Defa21 Alpha-defensin 21, Mus musculus

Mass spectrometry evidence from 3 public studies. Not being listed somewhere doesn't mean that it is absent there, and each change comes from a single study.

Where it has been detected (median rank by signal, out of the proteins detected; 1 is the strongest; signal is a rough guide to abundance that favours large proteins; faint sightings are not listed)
• ileum	#35 of 1100 (1 study)
• ileum (Mus musculus with Schistosoma mansoni)	#57 of 1100 (1 study)
• feces (microbial community with Mus musculus)	#280 of 750 (1 study)
• feces	#350 of 990 (1 study)